Title: Protein abundance in human jejunal mucosa tissue [1-321 of 6433]

Mucosa from the human jejunum, the principal absorptive region of the small intestine, was sampled from donors and lysed as whole tissue. Besides the absorptive epithelium, the mucosa includes lamina propria with blood vessels, immune cells and connective tissue.

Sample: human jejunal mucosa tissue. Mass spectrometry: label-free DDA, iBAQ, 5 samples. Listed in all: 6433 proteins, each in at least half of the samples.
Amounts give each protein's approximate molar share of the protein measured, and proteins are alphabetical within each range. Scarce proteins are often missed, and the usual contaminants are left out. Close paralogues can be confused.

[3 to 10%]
symbol,name
H2ac12/H2ac15/Hist1h2af/…,Histone H2A type 1-H
H2BC14/H2BC15/H2BC9/…,Histone H2B type 1-M
HBB,Hemoglobin subunit beta

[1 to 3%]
gene,name
ACTG1,"Actin, cytoplasmic 2"
FABP1,"Fatty acid-binding protein, liver"
H4c1,Histone H4
MT-CO2,Cytochrome c oxidase subunit 2

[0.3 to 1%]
symbol,protein name
ACSL5,Long-chain-fatty-acid--CoA ligase 5
AKR7A3,Aldo-keto reductase family 7 member A3
ALB,Albumin
ALDH1A1,Aldehyde dehydrogenase 1A1
ALDOB,Fructose-bisphosphate aldolase B
ANXA2,Annexin A2
ATP5F1A,"ATP synthase F(1) complex subunit alpha, mitochondrial"
ATP5F1B,"ATP synthase F(1) complex subunit beta, mitochondrial"
ATP5MF,"ATP synthase F(0) complex subunit f, mitochondrial"
Calm3/Calm2/Calm1,Calmodulin-3
CBR1,Carbonyl reductase [NADPH] 1
CFL1,Cofilin-1
COX7A2,"Cytochrome c oxidase subunit 7A2, mitochondrial"
GAPDH,Glyceraldehyde-3-phosphate dehydrogenase
H1-2,Histone H1.2
HBA1,Hemoglobin subunit alpha
HMGCS2,"Hydroxymethylglutaryl-CoA synthase, mitochondrial"
KRT18,"Keratin, type I cytoskeletal 18"
KRT19,"Keratin, type I cytoskeletal 19"
KRT20,"Keratin, type I cytoskeletal 20"
KRT8,"Keratin, type II cytoskeletal 8"
LDHA,L-lactate dehydrogenase A chain
MIF,Macrophage migration inhibitory factor
PCK2,"Phosphoenolpyruvate carboxykinase [GTP], mitochondrial"
PFN1,Profilin-1
PPIA,Peptidyl-prolyl cis-trans isomerase A
PRDX1,Peroxiredoxin-1
RPS27A,Ubiquitin-ribosomal protein eS31 fusion protein
RPSA/RPSA2,Small ribosomal subunit protein uS2
SI,"Sucrase-isomaltase, intestinal"
TUBA1B,Tubulin alpha-1B chain
Tubb4b,Tubulin beta-4B chain
TXN,Thioredoxin
YWHAZ,14-3-3 protein zeta/delta

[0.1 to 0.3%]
symbol,description
ACAA2,"3-ketoacyl-CoA thiolase, mitochondrial"
ACADS,"Short-chain specific acyl-CoA dehydrogenase, mitochondrial"
ACADVL,"Very long-chain specific acyl-CoA dehydrogenase, mitochondrial"
ACO2,"Aconitate hydratase, mitochondrial"
Acta2,"Actin, aortic smooth muscle"
ACTN4,Alpha-actinin-4
ADH1C,Alcohol dehydrogenase 1C
AGR2,Anterior gradient protein 2 homolog
AGR3,Anterior gradient protein 3
AKR1A1,Aldo-keto reductase family 1 member A1
AKR1B10,Aldo-keto reductase family 1 member B10
ALDH2,"Aldehyde dehydrogenase, mitochondrial"
ANPEP,Aminopeptidase N
ANXA4,Annexin A4
APOA1,Apolipoprotein A-I
APOA4,Apolipoprotein A-IV
APOC3,Apolipoprotein C-III
APRT,Adenine phosphoribosyltransferase
Arf1,ADP-ribosylation factor 1
ARF4,ADP-ribosylation factor 4
Arpc4,Actin-related protein 2/3 complex subunit 4
ATP1A1,Sodium/potassium-transporting ATPase subunit alpha-1
ATP5MG,"ATP synthase F(0) complex subunit g, mitochondrial"
ATP5PO,"ATP synthase peripheral stalk subunit OSCP, mitochondrial"
C1QBP,"Complement component 1 Q subcomponent-binding protein, mitochondrial"
CA2,Carbonic anhydrase 2
CES2,Cocaine esterase
CKMT1A,"Creatine kinase U-type, mitochondrial"
CLCA1,Calcium-activated chloride channel regulator 1
CLIC1,Chloride intracellular channel protein 1
CMPK1,UMP-CMP kinase
COX5A,"Cytochrome c oxidase subunit 5A, mitochondrial"
COX5B,"Cytochrome c oxidase subunit 5B, mitochondrial"
CPS1,"Carbamoyl-phosphate synthase [ammonia], mitochondrial"
CSE1L,Exportin-2
CYCS,Cytochrome c
Dad1,Dolichyl-diphosphooligosaccharide--protein glycosyltransferase subunit DAD1
DHRS11,Dehydrogenase/reductase SDR family member 11
EEF1A1/EEF1A1P5,Elongation factor 1-alpha 1
EEF2,Elongation factor 2
EMILIN1,EMILIN-1
ENO1,Alpha-enolase
ETFA,"Electron transfer flavoprotein subunit alpha, mitochondrial"
ETHE1,"Persulfide dioxygenase ETHE1, mitochondrial"
FABP2,"Fatty acid-binding protein, intestinal"
FBP1,"Fructose-1,6-bisphosphatase 1"
FCGBP,IgGFc-binding protein
GLRX,Glutaredoxin-1
Gnb2,Guanine nucleotide-binding protein G(I)/G(S)/G(T) subunit beta-2
GPI,Glucose-6-phosphate isomerase
GSTA1,Glutathione S-transferase A1
GSTP1,Glutathione S-transferase P
H1-5,Histone H1.5
H3-3a/H3-5,Histone H3.3
H3c1,Histone H3.1
H3C15,Histone H3.2
HADH,"Hydroxyacyl-coenzyme A dehydrogenase, mitochondrial"
HADHA,"Trifunctional enzyme subunit alpha, mitochondrial"
HADHB,"Trifunctional enzyme subunit beta, mitochondrial"
HBD,Hemoglobin subunit delta
HNRNPA2B1,Heterogeneous nuclear ribonucleoproteins A2/B1
HNRNPC,Heterogeneous nuclear ribonucleoproteins C1/C2
HNRNPD,Heterogeneous nuclear ribonucleoprotein D0
Hnrnpk,Heterogeneous nuclear ribonucleoprotein K
HSD17B10,3-hydroxyacyl-CoA dehydrogenase type-2
HSP90AA1,Heat shock protein HSP 90-alpha
HSP90B1,Endoplasmin
HSPA5,Endoplasmic reticulum chaperone BiP
HSPA8,Heat shock cognate 71 kDa protein
HSPD1,"60 kDa heat shock protein, mitochondrial"
HSPE1,"10 kDa heat shock protein, mitochondrial"
IDH1,Isocitrate dehydrogenase [NADP] cytoplasmic
IGHA1,Immunoglobulin heavy constant alpha 1
IGHG1,Immunoglobulin heavy constant gamma 1
IGKC,Immunoglobulin kappa constant
IGKV2D-28/IGKV2-28/IGKV2D-40/…,Immunoglobulin kappa variable 2D-28
IGLC2/IGLC3/IGLC6,Immunoglobulin lambda constant 2
ITLN1,Intelectin-1
LGALS3,Galectin-3
LGALS4,Galectin-4
LUM,Lumican
MDH2,"Malate dehydrogenase, mitochondrial"
MGST2,Microsomal glutathione S-transferase 2
MPST,3-mercaptopyruvate sulfurtransferase
MTTP,Microsomal triglyceride transfer protein large subunit
MYL12A,Myosin regulatory light chain 12A
Myl6,Myosin light polypeptide 6
MZB1,Marginal zone B- and B1-cell-specific protein
NAPRT,Nicotinate phosphoribosyltransferase
NDRG1,Protein NDRG1
NDUFA13,NADH dehydrogenase [ubiquinone] 1 alpha subcomplex subunit 13
NDUFA4,Cytochrome c oxidase subunit NDUFA4
OAT,"Ornithine aminotransferase, mitochondrial"
P4HB,Protein disulfide-isomerase
PBLD,Phenazine biosynthesis-like domain-containing protein
PCBP1,Poly(rC)-binding protein 1
PDIA3,Protein disulfide-isomerase A3
PDIA6,Protein disulfide-isomerase A6
PEBP1,Phosphatidylethanolamine-binding protein 1
PEPD,Xaa-Pro dipeptidase
PGK1,Phosphoglycerate kinase 1
PGLS,6-phosphogluconolactonase
PHB1,Prohibitin 1
PHB2,Prohibitin-2
PKM,Pyruvate kinase PKM
PLS1,Plastin-1
PNP,Purine nucleoside phosphorylase
PRDX2,Peroxiredoxin-2
PRDX5,"Peroxiredoxin-5, mitochondrial"
PRDX6,Peroxiredoxin-6
PSMB4,Proteasome subunit beta type-4
PSME1,Proteasome activator complex subunit 1
PSME2,Proteasome activator complex subunit 2
PTMA,Prothymosin alpha
Rab1a,Ras-related protein Rab-1A
RBP2,Retinol-binding protein 2
REEP6,Receptor expression-enhancing protein 6
REG3A,Regenerating islet-derived protein 3-alpha
RPLP1,Large ribosomal subunit protein P1
RPLP2,Large ribosomal subunit protein P2
S100A11,Protein S100-A11
S100G,Protein S100-G
SLC25A6,ADP/ATP translocase 3
SOD1,Superoxide dismutase [Cu-Zn]
Srsf3,Serine/arginine-rich splicing factor 3
SULT1A3/SULT1A4,Sulfotransferase 1A3
Surf4,Surfeit locus protein 4
TAGLN,Transgelin
TAGLN2,Transgelin-2
TAPBP,Tapasin
TKFC,Triokinase/FMN cyclase
TPD52,Tumor protein D52
TPI1,Triosephosphate isomerase
Tubb5,Tubulin beta-5 chain
UQCRQ,Cytochrome b-c1 complex subunit 8
VDAC1,Non-selective voltage-gated ion channel VDAC1
VIL1,Villin-1
VIM,Vimentin
YWHAB,14-3-3 protein beta/alpha
Ywhae,14-3-3 protein epsilon

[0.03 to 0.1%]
gene name,protein
ABHD11,sn-1-specific diacylglycerol lipase ABHD11
ACAA1,"3-ketoacyl-CoA thiolase, peroxisomal"
ACAT1,"Acetyl-CoA acetyltransferase, mitochondrial"
ACTR3,Actin-related protein 3
ACY1,Aminoacylase-1
ADA,Adenosine deaminase
AK2,"Adenylate kinase 2, mitochondrial"
AKR1C3,Aldo-keto reductase family 1 member C3
AKR7A2,Aflatoxin B1 aldehyde reductase member 2
ALDOA,Fructose-bisphosphate aldolase A
ALPI,Intestinal-type alkaline phosphatase
ANXA13,Annexin A13
ANXA5,Annexin A5
ATP1B1,Sodium/potassium-transporting ATPase subunit beta-1
ATP5F1D,"ATP synthase F(1) complex subunit delta, mitochondrial"
ATP5MK,"ATP synthase F(0) complex subunit k, mitochondrial"
ATP5PD,"ATP synthase peripheral stalk subunit d, mitochondrial"
BAX,Apoptosis regulator BAX
BDH2,Dehydrogenase/reductase SDR family member 6
C8orf82,UPF0598 protein C8orf82
CANX,Calnexin
CAPNS1,Calpain small subunit 1
CAT,Catalase
CBR3,Carbonyl reductase [NADPH] 3
CMBL,Carboxymethylenebutenolidase homolog
CNDP2,Cytosolic non-specific dipeptidase
COL6A1,Collagen alpha-1(VI) chain
COX4I1,"Cytochrome c oxidase subunit 4 isoform 1, mitochondrial"
COX6B1,Cytochrome c oxidase subunit 6B1
CRYL1,Lambda-crystallin homolog
CSTB,Cystatin-B
CTSD,Cathepsin D
CTSG,Cathepsin G
CYB5A,Cytochrome b5
DBI,Acyl-CoA-binding protein
DEFA6,Defensin-6
DES,Desmin
DMBT1,Scavenger receptor cysteine-rich domain-containing protein DMBT1
ECH1,"Delta(3,5)-Delta(2,4)-dienoyl-CoA isomerase, mitochondrial"
ECHS1,"Enoyl-CoA hydratase, mitochondrial"
ECI1,"Enoyl-CoA delta isomerase 1, mitochondrial"
EEF1G,Elongation factor 1-gamma
EIF6,Eukaryotic translation initiation factor 6
EPHX2,Bifunctional epoxide hydrolase 2
EPX,Eosinophil peroxidase
ETFB,Electron transfer flavoprotein subunit beta
EZR,Ezrin
Fau,Ubiquitin-like FUBI-ribosomal protein eS30 fusion protein
GALK1,Galactokinase
GANAB,Neutral alpha-glucosidase AB
GATM,"Glycine amidinotransferase, mitochondrial"
GDI2,Rab GDP dissociation inhibitor beta
Gnb1,Guanine nucleotide-binding protein G(I)/G(S)/G(T) subunit beta-1
GNG12,Guanine nucleotide-binding protein G(I)/G(S)/G(O) subunit gamma-12
GPD1,"Glycerol-3-phosphate dehydrogenase [NAD(+)], cytoplasmic"
GSTK1,Glutathione S-transferase kappa 1
GSTO1,Glutathione S-transferase omega-1
H2AX/H2AC1,Histone H2AX
HEBP1,Heme-binding protein 1
HLA-A,"HLA class I histocompatibility antigen, A alpha chain"
HLA-DRA,"HLA class II histocompatibility antigen, DR alpha chain"
HNRNPA0,Heterogeneous nuclear ribonucleoprotein A0
HNRNPH1,Heterogeneous nuclear ribonucleoprotein H
HNRNPM,Heterogeneous nuclear ribonucleoprotein M
HP,Haptoglobin
HSPB1,Heat shock protein beta-1
JUP,Junction plakoglobin
LCP1,Plastin-2
LMNA,Prelamin-A/C
MAOA,Amine oxidase [flavin-containing] A
MDH1,"Malate dehydrogenase, cytoplasmic"
MGST1,Microsomal glutathione S-transferase 1
MME,Neprilysin
MRPL43,Large ribosomal subunit protein mL43
MT-ATP6,ATP synthase F(0) complex subunit a
MYH14,Myosin-14
NDUFB4,NADH dehydrogenase [ubiquinone] 1 beta subcomplex subunit 4
NDUFS3,"NADH dehydrogenase [ubiquinone] iron-sulfur protein 3, mitochondrial"
NDUFS7,"NADH dehydrogenase [ubiquinone] iron-sulfur protein 7, mitochondrial"
NHERF1,Na(+)/H(+) exchange regulatory cofactor NHE-RF1
NIT1,Deaminated glutathione amidase
NME2/NME2P1,Nucleoside diphosphate kinase B
ORM2,Alpha-1-acid glycoprotein 2
OTC,"Ornithine transcarbamylase, mitochondrial"
PDLIM1,PDZ and LIM domain protein 1
Pgam1,Phosphoglycerate mutase 1
PGD,"6-phosphogluconate dehydrogenase, decarboxylating"
PGRMC2,Membrane-associated progesterone receptor component 2
PLIN3,Perilipin-3
PPIB,Peptidyl-prolyl cis-trans isomerase B
PRDX3,"Thioredoxin-dependent peroxide reductase, mitochondrial"
PSMA7,Proteasome subunit alpha type-7
PSMB10,Proteasome subunit beta type-10
PTGR1,Prostaglandin reductase 1
PYCARD,Apoptosis-associated speck-like protein containing a CARD
RAB6A,Ras-related protein Rab-6A
Rab7a,Ras-related protein Rab-7a
Rac1/Rac3,Ras-related C3 botulinum toxin substrate 1
Rack1,Small ribosomal subunit protein RACK1
Ran,GTP-binding nuclear protein Ran
RAP1B/RAP1BL,Ras-related protein Rap-1b
RNH1,Ribonuclease inhibitor
RNPEP,Aminopeptidase B
Rpl12,Large ribosomal subunit protein uL11
RPL7,Large ribosomal subunit protein uL30
Rps12,Small ribosomal subunit protein eS12
RPS19,Small ribosomal subunit protein eS19
RPS2,Small ribosomal subunit protein uS5
Rps25,Small ribosomal subunit protein eS25
RPS3,Small ribosomal subunit protein uS3
RPS5,Small ribosomal subunit protein uS7
S100A10,Protein S100-A10
SEC23A,Protein transport protein Sec23A
SELENBP1,Methanethiol oxidase
SERPINA1,Alpha-1-antitrypsin
SERPINB1,Leukocyte elastase inhibitor
SERPINB6,Serpin B6
SFXN3,Sideroflexin-3
SLC25A3,Solute carrier family 25 member 3
SLC25A5,ADP/ATP translocase 2
SLC5A1,Sodium/glucose cotransporter 1
SMIM24,Small integral membrane protein 24
SNRPG/SNRPGP15,Small nuclear ribonucleoprotein G
SRI,Sorcin
SUCLG2,"Succinate--CoA ligase [GDP-forming] subunit beta, mitochondrial"
SULT2A1,Sulfotransferase 2A1
TF,Serotransferrin
TPM4,Tropomyosin alpha-4 chain
TPSAB1/TPSB2,Tryptase alpha/beta-1
TST,Thiosulfate sulfurtransferase
TUBB8/TUBB8B,Tubulin beta-8 chain
TYMP,Thymidine phosphorylase
UBA1,Ubiquitin-like modifier-activating enzyme 1
UGT2B17,UDP-glucuronosyltransferase 2B17
UQCRC1,"Cytochrome b-c1 complex subunit 1, mitochondrial"
UQCRC2,"Cytochrome b-c1 complex subunit 2, mitochondrial"
UQCRH/UQCRHL,"Cytochrome b-c1 complex subunit 6, mitochondrial"
Vcp,Transitional endoplasmic reticulum ATPase
VDAC2,Non-selective voltage-gated ion channel VDAC2
YWHAQ,14-3-3 protein theta

Enterocyte proteins such as FABP1, ALDOB, CBR1, ACSL5 and sucrase-isomaltase (SI) are among the most abundant. Hemoglobin, albumin and immunoglobulin G heavy chain also rank high, reflecting blood and plasma cells within the tissue.